Title: Spectrin alpha, erythrocytic 1 (SPTA1) in Sus scrofa [A0A5G2Q8C3]

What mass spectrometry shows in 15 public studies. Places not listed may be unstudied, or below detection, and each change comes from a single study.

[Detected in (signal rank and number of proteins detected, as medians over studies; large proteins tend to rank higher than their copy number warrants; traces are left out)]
- endometrium  #68 of 5100 (1 study)
- lung  #280 of 4600 (1 study)
- lung  #790 of 4200 (2 studies, 700 to 880)
- lung upper lobe  #770 of 2900 (1 study)
- lung lower lobe  #910 of 3200 (1 study)
- artery  #930 of 2100 (1 study)
- blood plasma  #700 of 1000 (1 study)
- peripheral blood mononuclear cells  #1600 of 2800 (1 study)
- longissimus dorsi muscle  #2200 of 5100 (1 study)
- right atrium  #2200 of 5200 (1 study)
- pancreatic ductal organoids  #2800 of 8300 (1 study)
- cecum  #2200 of 3500 (1 study)
- liver  #3200 of 5600 (1 study)
- pancreas  #4000 of 6900 (1 study)
- pituitary gland  #4300 of 6400 (1 study)